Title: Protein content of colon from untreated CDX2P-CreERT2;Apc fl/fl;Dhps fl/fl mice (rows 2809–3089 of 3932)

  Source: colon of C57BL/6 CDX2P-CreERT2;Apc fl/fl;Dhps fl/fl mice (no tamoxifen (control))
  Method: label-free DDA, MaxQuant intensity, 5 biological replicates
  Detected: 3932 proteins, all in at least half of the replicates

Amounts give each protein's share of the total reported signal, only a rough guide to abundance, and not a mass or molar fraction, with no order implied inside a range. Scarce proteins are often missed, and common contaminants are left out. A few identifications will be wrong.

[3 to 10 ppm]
Acyl-CoA dehydrogenase family member 10 (Acad10) [Q8K370]; Actin-related protein 10 (Actr10) [Q9QZB7]; Adhesion G-protein coupled receptor G7 (Adgrg7) [Q8BM96]; ADP-ribosylhydrolase ARH3 (Adprs) [Q8CG72]; 1-acyl-sn-glycerol-3-phosphate acyltransferase alpha (Agpat1) [O35083]; Alkyldihydroxyacetonephosphate synthase, peroxisomal (Agps) [Q8C0I1]; Allograft inflammatory factor 1 (Aif1) [O70200]; AH receptor-interacting protein (Aip) [O08915].
Adenylate kinase 4, mitochondrial (Ak4) [Q9WUR9]; A-kinase anchor protein 8 (Akap8) [Q9DBR0]; Pancreatic alpha-amylase 2a5 (Amy2a5) [P00688]; Ankyrin-3 (Ank3) [G5E8K5]; Ankyrin repeat domain-containing protein 13A (Ankrd13a) [Q80UP5]; Apoptotic protease-activating factor 1 (Apaf1) [O88879]; DNA dC->dU-editing enzyme APOBEC-3 (Apobec3) [Q99J72]; DCC-interacting protein 13-beta (Appl2) [Q8K3G9].
Aquaporin-1 (Aqp1) [Q02013]; Brefeldin A-inhibited guanine nucleotide-exchange protein 2 (Arfgef2) [A2A5R2]; Rho guanine nucleotide exchange factor 10-like protein (Arhgef10l) [A2AWP8]; Rho guanine nucleotide exchange factor 2 (Arhgef2) [Q60875]; Ubiquitin-like-conjugating enzyme ATG3 (Atg3) [Q9CPX6]; Ubiquitin-like modifier-activating enzyme ATG7 (Atg7) [Q9D906]; Sodium/potassium-transporting ATPase subunit beta-3 (Atp1b3) [P97370]; Ataxin-10 (Atxn10) [P28658].
Methylglutaconyl-CoA hydratase, mitochondrial (Auh) [Q9JLZ3]; Tyrosine-protein kinase BAZ1B (Baz1b) [Q9Z277]; Pre-mRNA-splicing factor SPF27 (Bcas2) [Q9D287]; 2-oxoisovalerate dehydrogenase subunit alpha, mitochondrial (Bckdha) [P50136]; 2-oxoisovalerate dehydrogenase subunit beta, mitochondrial (Bckdhb) [Q6P3A8]; Bcl-2-like protein 13 (Bcl2l13) [P59017]; Golgi-resident adenosine 3',5'-bisphosphate 3'-phosphatase (Bpnt2) [Q80V26]; Lys-63-specific deubiquitinase BRCC36 (Brcc3) [P46737].
Glycoprotein-N-acetylgalactosamine 3-beta-galactosyltransferase 1 (C1galt1) [Q9JJ06]; Carbonic anhydrase 13 (Ca13) [Q9D6N1]; F-actin-uncapping protein LRRC16A (Carmil1) [Q6EDY6]; N-acetylneuraminate (7)9-O-acetyltransferase (Casd1) [Q7TN73]; Coiled-coil domain-containing protein 93 (Ccdc93) [Q7TQK5]; Cytidine deaminase (Cda) [P56389]; Cyclin-dependent kinase 4 (Cdk4) [P30285]; CDK5 regulatory subunit-associated protein 3 (Cdk5rap3) [Q99LM2].
Chymotrypsin-like elastase family member 1 (Cela1) [Q91X79]; Centromere-associated protein E (Cenpe) [Q6RT24]; Chromogranin-A (Chga) [P26339]; Methylosome subunit pICln (Clns1a) [Q61189]; UMP-CMP kinase 2, mitochondrial (Cmpk2) [Q3U5Q7]; Cordon-bleu protein-like 1 (Cobll1) [Q3UMF0]; Conserved oligomeric Golgi complex subunit 5 (Cog5) [Q8C0L8]; COMM domain-containing protein 9 (Commd9) [Q8K2Q0].
COP9 signalosome complex subunit 8 (Cops8) [Q8VBV7]; Cytochrome c oxidase assembly protein COX20, mitochondrial (Cox20) [Q9D7J4]; Cytochrome c oxidase subunit 7C, mitochondrial (Cox7c) [P17665]; Cleavage and polyadenylation specificity factor subunit 1 (Cpsf1) [Q9EPU4]; Casein kinase I isoform delta (Csnk1d/Csnk1e) [Q9DC28]; Cleavage stimulation factor subunit 1 (Cstf1) [Q99LC2]; CTP synthase 2 (Ctps2) [P70303]; NADPH oxidase 2 (Cybb) [Q61093].
Cytoplasmic FMR1-interacting protein 2 (Cyfip2) [Q5SQX6]; Disabled homolog 2 (Dab2) [P98078]; DENN domain-containing protein 4C (Dennd4c) [A6H8H2]; Derlin-2 (Derl2) [Q8BNI4]; Trans-1,2-dihydrobenzene-1,2-diol dehydrogenase (Dhdh) [Q9DBB8]; Exosome complex exonuclease RRP44 (Dis3) [Q9CSH3]; Disks large homolog 3 (Dlg3) [P70175]; DnaJ homolog subfamily B member 1 (Dnajb1) [Q9QYJ3].
DnaJ homolog subfamily C member 5 (Dnajc5) [P60904]; Dolichyldiphosphatase 1 (Dolpp1) [Q9JMF7]; Dystrobrevin alpha (Dtna) [Q9D2N4]; Thymidylate kinase (Dtymk) [P97930]; tRNA-dihydrouridine(47) synthase [NAD(P)(+)]-like (Dus3l) [Q91XI1]; Elongation factor 1-alpha 2 (Eef1a2) [P62631]; Eukaryotic translation elongation factor 1 epsilon-1 (Eef1e1) [Q9D1M4]; Epidermal growth factor receptor (Egfr) [Q01279].
Interferon-induced, double-stranded RNA-activated protein kinase (Eif2ak2) [Q03963]; Translation initiation factor eIF2B subunit epsilon (Eif2b5) [Q8CHW4]; Eukaryotic translation initiation factor 4E type 2 (Eif4e2) [Q8BMB3]; Engulfment and cell motility protein 1 (Elmo1) [Q8BPU7]; Engulfment and cell motility protein 3 (Elmo3) [Q8BYZ7]; ER membrane protein complex subunit 2 (Emc2) [Q9CRD2]; ER membrane protein complex subunit 8 (Emc8) [O70378]; Cytosolic endo-beta-N-acetylglucosaminidase (Engase) [Q8BX80].
Band 4.1-like protein 1 (Epb41l1) [Q9Z2H5]; Bifunctional epoxide hydrolase 2 (Ephx2) [P34914]; Receptor tyrosine-protein kinase erbB-3 (Erbb3) [Q61526]; Ergosterol biosynthetic protein 28 homolog (Erg28) [Q9ERY9]; Exocyst complex component 5 (Exoc5) [Q3TPX4]; Exosome complex component RRP41 (Exosc4) [Q921I9]; Fatty acid 2-hydroxylase (Fa2h) [Q5MPP0]; FAS-associated factor 1 (Faf1) [P54731].
Protein FAM83H (Fam83h) [Q148V8]; Fatty acyl-CoA reductase 1 (Far1) [Q922J9]; F-box only protein 22 (Fbxo22) [Q78JE5]; Low affinity immunoglobulin gamma Fc region receptor III (Fcgr3/Fcgr2) [P08508]; NADPH:adrenodoxin oxidoreductase, mitochondrial (Fdxr) [Q61578]; Four and a half LIM domains protein 3 (Fhl3) [Q9R059]; Flavin-containing monooxygenase 1 (Fmo1) [P50285]; Ferric-chelate reductase 1 (FRRS1) [Q8K385].
Golgi to ER traffic protein 4 homolog (Get4) [Q9D1H7]; Ribosome-releasing factor 2, mitochondrial (Gfm2) [Q8R2Q4]; Gamma-glutamylaminecyclotransferase (Ggact) [Q923B0]; Glyoxalase domain-containing protein 5 (Glod5) [Q9D8I3]; GMP reductase 2 (Gmpr2) [Q99L27]; Guanine nucleotide-binding protein-like 1 (Gnl1) [P36916]; N-acetylglucosamine-6-sulfatase (Gns) [Q8BFR4]; Golgin subfamily A member 5 (Golga5) [Q9QYE6].
Gasdermin-C3 (Gsdmc3) [Q8CB12]; H-2 class I histocompatibility antigen, D-37 alpha chain (H2-T23) [P06339]; Very-long-chain (3R)-3-hydroxyacyl-CoA dehydratase 2 (Hacd2) [Q9D3B1]; Histone acetyltransferase type B catalytic subunit (Hat1) [Q8BY71]; HEAT repeat-containing protein 5A (Heatr5a) [Q5PRF0]; HEAT repeat-containing protein 5B (Heatr5b) [Q8C547]; Hepatocyte nuclear factor 4-alpha (Hnf4a/Hnf4g) [P49698]; Histidine-rich glycoprotein (Hrg) [Q9ESB3].
Heat shock 70 kDa protein 12A (Hspa12a) [Q8K0U4]; Huntingtin (Htt) [P42859]; Cation-independent mannose-6-phosphate receptor (Igf2r) [Q07113]; Protein Red (Ik) [Q9Z1M8]; Integrin-linked kinase-associated serine/threonine phosphatase 2C (Ilkap) [Q8R0F6]; Inositol monophosphatase 2 (Impa2) [Q91UZ5]; Importin-4 (Ipo4) [Q8VI75]; Interferon regulatory factor 2-binding protein 2 (Irf2bp2) [E9Q1P8].
Integrin alpha-2 (Itga2) [Q62469]; Integrin beta-5 (Itgb5) [O70309]; Inter-alpha-trypsin inhibitor heavy chain H2 (Itih2) [Q61703]; Intersectin-1 (Itsn1) [Q9Z0R4]; Protein IWS1 homolog (Iws1) [Q8C1D8]; ER lumen protein-retaining receptor 1 (Kdelr1) [Q99JH8]; Lysine-specific histone demethylase 1A (Kdm1a) [Q6ZQ88]; Kinesin-like protein KIF27 (Kif27) [Q7M6Z4].
Kinesin-associated protein 3 (Kifap3) [P70188]; Ragulator complex protein LAMTOR2 (Lamtor2) [Q9JHS3]; Ragulator complex protein LAMTOR4 (Lamtor4) [Q8CF66]; Glutathione S-transferase LANCL1 (Lancl1) [O89112]; La-related protein 7 (Larp7) [Q05CL8]; Lysosomal cobalamin transport escort protein LMBD1 (Lmbrd1) [Q8K0B2]; Lysophosphatidylcholine acyltransferase 2 (Lpcat2) [Q8BYI6]; Leucine-rich repeat-containing protein 40 (Lrrc40) [Q9CRC8].
Lipolysis-stimulated lipoprotein receptor (Lsr) [Q99KG5]; Luc7-like protein 3 (Luc7l3) [Q5SUF2]; Microtubule-actin cross-linking factor 1, isoforms 1/2/3/4 (Macf1) [Q9QXZ0]; Protein MAL2 (Mal2) [Q8BI08]; Alpha-mannosidase 2C1 (Man2c1) [Q91W89]; Beta-mannosidase (Manba) [Q8K2I4]; MAP kinase-activated protein kinase 2 (Mapkapk2) [P49138]; Mixed lineage kinase domain-like protein (Mlkl) [Q9D2Y4].
MMS19 nucleotide excision repair protein homolog (Mms19) [Q9D071]; Large ribosomal subunit protein uL11m (Mrpl11) [Q9CQF0]; Large ribosomal subunit protein uL14m (Mrpl14) [Q9D1I6]; Large ribosomal subunit protein bL17m (Mrpl17) [Q9D8P4]; Large ribosomal subunit protein bL21m (Mrpl21) [Q9D1N9]; Large ribosomal subunit protein uL24m (Mrpl24) [Q9CQ06]; Large ribosomal subunit protein bL27m (Mrpl27) [Q99N92]; Large ribosomal subunit protein bL33m (Mrpl33) [Q9CQP0].
Large ribosomal subunit protein mL38 (Mrpl38) [Q8K2M0]; Large ribosomal subunit protein mL40 (Mrpl40) [Q9Z2Q5]; Large ribosomal subunit protein mL41 (Mrpl41) [Q9CQN7]; Large ribosomal subunit protein mL43 (Mrpl43) [Q99N89]; Large ribosomal subunit protein mL44 (Mrpl44) [Q9CY73]; Small ribosomal subunit protein uS17m (Mrps17) [Q9CQE3]; Metallothionein-2 (Mt2) [P02798]; 5-formyltetrahydrofolate cyclo-ligase (Mthfs) [Q9D110].
Serine/threonine-protein kinase mTOR (Mtor) [Q9JLN9]; Myelin expression factor 2 (Myef2) [Q8C854]; Myosin-10 (Myh10) [Q61879]; Myosin-4 (Myh4) [Q5SX39]; N-alpha-acetyltransferase 10 (Naa10) [Q9QY36]; RNA cytidine acetyltransferase (Nat10) [Q8K224]; NADH dehydrogenase [ubiquinone] 1 alpha subcomplex assembly factor 4 (Ndufaf4) [Q9D1H6]; Adaptin ear-binding coat-associated protein 1 (Necap1) [Q9CR95].
Negative elongation factor B (Nelfb) [Q8C4Y3]; Nuclear factor 1 C-type (Nfic/Nfix/Nfib) [P70255]; Cysteine desulfurase (Nfs1) [Q9Z1J3]; NHL repeat-containing protein 3 (Nhlrc3) [Q8CCH2]; 60S ribosome subunit biogenesis protein NIP7 homolog (Nip7) [Q9CXK8]; Nucleoplasmin-3 (Npm3) [Q9CPP0]; 5'-nucleotidase (Nt5e) [Q61503]; Nuclear pore complex protein Nup107 (Nup107) [Q8BH74].
Nuclear pore complex protein Nup133 (Nup133) [Q8R0G9]; Nuclear pore complex protein Nup160 (Nup160) [Q9Z0W3]; Nuclear pore complex protein Nup214 (Nup214) [Q80U93]; 5-oxoprolinase (Oplah) [Q8K010]; Ig heavy chain V region 102 (P01750); MLV-related proviral Env polyprotein (P10404); PALM2-AKAP2 fusion protein (Pakap) [O54931]; PRKC apoptosis WT1 regulator protein (Pawr) [Q925B0].
Phenazine biosynthesis-like domain-containing protein 2 (Pbld2/Pbld1) [Q9CXN7]; Pre-B-cell leukemia transcription factor-interacting protein 1 (Pbxip1) [Q3TVI8]; Pyruvate dehydrogenase protein X component, mitochondrial (Pdhx) [Q8BKZ9]; [Pyruvate dehydrogenase [acetyl-transferring]]-phosphatase 1, mitochondrial (Pdp1) [Q3UV70]; Peroxisomal trans-2-enoyl-CoA reductase (Pecr) [Q99MZ7]; Pirin (Pir) [Q9D711]; Cytosolic phospholipase A2 (Pla2g4a) [P47713]; Phospholipase D1 (Pld1) [Q9Z280].
Pleckstrin homology domain-containing family A member 7 (Plekha7) [Q3UIL6]; Pleckstrin homology domain-containing family F member 2 (Plekhf2) [Q91WB4]; Phospholipid phosphatase 2 (Plpp2) [Q9DAX2]; Plasmalemma vesicle-associated protein (Plvap) [Q91VC4]; Phosphomevalonate kinase (Pmvk) [Q9D1G2]; Polyribonucleotide nucleotidyltransferase 1, mitochondrial (Pnpt1) [Q8K1R3]; Amidophosphoribosyltransferase (Ppat) [Q8CIH9]; Inositol hexakisphosphate and diphosphoinositol-pentakisphosphate kinase 1 (Ppip5k1) [A2ARP1].
Polyglutamine-binding protein 1 (Pqbp1) [Q91VJ5]; 5'-AMP-activated protein kinase catalytic subunit alpha-2 (Prkaa2) [Q8BRK8]; Serine/threonine-protein kinase PRP4 homolog (Prp4k) [Q61136]; Serine protease 30 (Prss30) [Q9QYZ9]; Exopolyphosphatase PRUNE1 (Prune1) [Q8BIW1]; Peroxiredoxin-like 2A (Prxl2a) [Q9CYH2]; Phosphoserine aminotransferase (Psat1) [Q99K85]; Proteasome activator complex subunit 4 (Psme4) [Q5SSW2].
Paraspeckle component 1 (Pspc1) [Q8R326]; Focal adhesion kinase 1 (Ptk2) [P34152]; Protein tyrosine phosphatase type IVA 1 (Ptp4a1) [Q63739]; Phosphatidylglycerophosphatase and protein-tyrosine phosphatase 1 (Ptpmt1) [Q66GT5]; 6-pyruvoyl tetrahydrobiopterin synthase (Pts) [Q9R1Z7]; Partner of Y14 and mago (Pym1) [Q8CHP5]; Sulfhydryl oxidase 1 (Qsox1) [Q8BND5]; Rab11 family-interacting protein 1 (Rab11fip1) [Q9D620].
Ras-related protein Rab-32 (Rab32) [Q9CZE3]; Ras-related protein Rab-8B (Rab8b) [P61028]; DNA repair protein RAD50 (Rad50) [P70388]; Probable arginine--tRNA ligase, mitochondrial (Rars2) [Q3U186]; RNA-binding protein 10 (Rbm10) [Q99KG3]; E3 ubiquitin-protein ligase RBX1 (Rbx1) [P62878]; Reticulocalbin-1 (Rcn1) [Q05186]; REST corepressor 3 (Rcor3/Rcor1) [Q6PGA0].
Transcription factor p65 (Rela) [Q04207]; Resistin-like beta (Retnlb) [Q99P86]; Replication factor C subunit 5 (Rfc5) [Q9D0F6]; Regulator of microtubule dynamics protein 1 (Rmdn1) [Q9DCV4]; E3 ubiquitin-protein ligase RNF114 (Rnf114) [Q9ET26]; E3 ubiquitin-protein ligase RING2 (Rnf2) [Q9CQJ4]; RNA-binding protein with serine-rich domain 1 (Rnps1) [Q99M28]; Ribonuclease P protein subunit p30 (Rpp30) [O88796].
SR-related and CTD-associated factor 4 (Scaf4) [Q7TSH6]; Selenocysteine lyase (Scly) [Q9JLI6]; SCY1-like protein 2 (Scyl2) [Q8CFE4]; SH2 domain-containing protein 4A (Sh2d4a) [Q9D7V1]; Endophilin-A2 (Sh3gl1) [Q62419]; Solute carrier family 12 member 6 (Slc12a6/Slc12a4) [Q924N4]; Zinc transporter 7 (Slc30a7) [Q9JKN1]; Sodium/hydrogen exchanger 1 (Slc9a1) [Q61165].
Small acidic protein (Smap) [Q9R0P4]; SWI/SNF-related matrix-associated actin-dependent regulator of chromatin subfamily B member 1 (Smarcb1) [Q9Z0H3]; SWI/SNF complex subunit SMARCC1 (Smarcc1) [P97496]; Essential MCU regulator, mitochondrial (Smdt1) [Q9DB10]; Sorting nexin-4 (Snx4) [Q91YJ2]; Extracellular superoxide dismutase [Cu-Zn] (Sod3) [O09164]; Protein SON (Son) [Q9QX47]; Serine protease inhibitor Kazal-type 1 (Spink1) [P09036].
Signal recognition particle 14 kDa protein (Srp14) [P16254]; SRSF protein kinase 1 (Srpk1) [O70551]; Cohesin subunit SA-2 (Stag2) [O35638]; Syntaxin-17 (Stx17) [Q9D0I4]; Sulfotransferase 2B1 (Sult2b1) [O35400]; Transcription elongation factor SPT6 (Supt6h) [Q62383]; TBC1 domain family member 13 (Tbc1d13) [Q8R3D1]; TBC1 domain family member 15 (Tbc1d15) [Q9CXF4].
F-box-like/WD repeat-containing protein TBL1X (Tbl1x) [Q9QXE7]; Threonine synthase-like 2 (Thnsl2) [Q80W22]; Thymocyte nuclear protein 1 (Thyn1) [Q91YJ3]; Tubulointerstitial nephritis antigen-like (Tinagl1) [Q99JR5]; Bax inhibitor 1 (Tmbim6) [Q9D2C7]; Transmembrane emp24 domain-containing protein 5 (Tmed5) [Q9CXE7]; Toll-interacting protein (Tollip) [Q9QZ06]; Transformer-2 protein homolog alpha (Tra2a) [Q6PFR5].
Tripartite motif-containing protein 72 (Trim72) [Q1XH17]; TRIO and F-actin-binding protein (Triobp) [Q99KW3]; Multifunctional methyltransferase subunit TRM112-like protein (Trmt112) [Q9DCG9]; tRNA (adenine(58)-N(1))-methyltransferase catalytic subunit TRMT61A (Trmt61a) [Q80XC2]; Tetratricopeptide repeat protein 9C (Ttc9c) [Q810A3]; TELO2-interacting protein 1 homolog (Tti1) [Q91V83]; Tubulin gamma-1 chain (Tubg1/Tubg2) [P83887]; Ubiquitin-like modifier-activating enzyme 5 (Uba5) [Q8VE47].
Ubiquitin carboxyl-terminal hydrolase 24 (Usp24) [B1AY13]; Vacuolar protein sorting-associated protein 45 (Vps45) [P97390]; Vacuolar protein sorting-associated protein 52 homolog (Vps52) [Q8C754]; WASH complex subunit 2 (Washc2) [Q6PGL7]; WD repeat-containing protein 43 (Wdr43) [Q6ZQL4]; X-ray repair cross-complementing protein 5 (Xrcc5) [P27641]; Zinc finger CCCH domain-containing protein 11A (Zc3h11a) [Q6NZF1]; DBF4-type zinc finger-containing protein 2 homolog (Zdbf2) [Q5SS00].
Zinc finger protein 22 (Znf22) [Q9ERU3].